**DCTN2 – Dynactin subunit 2 in Sus scrofa**

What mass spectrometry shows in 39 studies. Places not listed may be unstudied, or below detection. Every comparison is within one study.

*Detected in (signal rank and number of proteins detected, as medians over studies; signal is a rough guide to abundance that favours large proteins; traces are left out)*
* fermented sausage (Sus scrofa with Lactococcus lactis) | no. 49 of 1900 (1 study)
* cerebral cortex | no. 300 of 4600 (1 study)
* endometrium | no. 370 of 5100 (1 study)
* caudate nucleus | no. 370 of 5100 (1 study)
* monocyte-derived macrophages | no. 96 of 170 (1 study)
* pancreas | no. 590 of 6500 (2 studies, 560 to 630)
* IPEC-J2 cells | no. 360 of 2000 (1 study)
* monocyte-derived macrophages (Sus scrofa with Suid alphaherpesvirus 1) | no. 110 of 200 (1 study)
* pancreatic ductal organoids | no. 730 of 8300 (1 study)
* adenohypophysis | no. 420 of 2600 (1 study)
* monocyte-derived macrophages (Sus scrofa with African swine fever virus) | no. 160 of 270 (1 study)
* lung lower lobe | no. 570 of 3200 (1 study)
* lung upper lobe | no. 540 of 2900 (1 study)
* lung | no. 680 of 4600 (1 study)
* IPEC-J2 cells (Sus scrofa with Salmonella enterica) | no. 460 of 2100 (1 study)
* small intestine submucosa | no. 400 of 1300 (1 study)
* skeletal muscle | no. 310 of 780 (1 study)
* airway leukocytes | no. 560 of 2400 (1 study)
* WSL cells | no. 710 of 3300 (2 studies, 400 to 1000)
* pituitary gland | no. 1100 of 6400 (1 study)
* jejunum | no. 790 of 3500 (1 study)
* longissimus dorsi muscle | no. 960 of 5100 (1 study)
* heart left ventricle | no. 670 of 2400 (2 studies, 650 to 690)
* lung | no. 890 of 4200 (2 studies, 470 to 1300)
* anterior pituitary cells | no. 1100 of 6400 (1 study)
* artery | no. 670 of 2100 (1 study)
* liver | no. 1100 of 5600 (1 study)
* distal colon | no. 850 of 3200 (1 study)
* heart | no. 570 of 1400 (1 study)
* skeletal muscle | no. 720 of 2100 (3 studies, 710 to 940)
* duodenum | no. 970 of 3500 (1 study)
* ileum | no. 960 of 3300 (1 study)
* skeletal muscle (thigh) | no. 710 of 1700 (1 study)
* skeletal muscle (upper arm) | no. 710 of 1600 (1 study)
* sperm | no. 740 of 1800 (1 study)
* muscle satellite cells | no. 940 of 2700 (1 study)
* jejunum | no. 660 of 1300 (1 study)
* breast | no. 860 of 2200 (1 study)
* oocytes | no. 790 of 1700 (1 study)
* jejunum (Sus scrofa domesticus with Porcine epidemic diarrhea virus) | no. 670 of 1300 (1 study)
* vocal fold | no. 760 of 1600 (1 study)
* heart | no. 890 of 2000 (2 studies, 680 to 1100)
* granulosa cells | no. 1200 of 3700 (2 studies, 760 to 1700)
* peripheral blood mononuclear cells | no. 1100 of 2800 (1 study)
* sperm | no. 870 of 1700 (1 study)
* cecum | no. 1300 of 3500 (1 study)
* stomach pylorus | no. 1200 of 3000 (1 study)
* stomach fundus | no. 1100 of 2400 (1 study)
* proximal colon | no. 2100 of 3500 (1 study)
* kidney | no. 2300 of 3300 (1 study)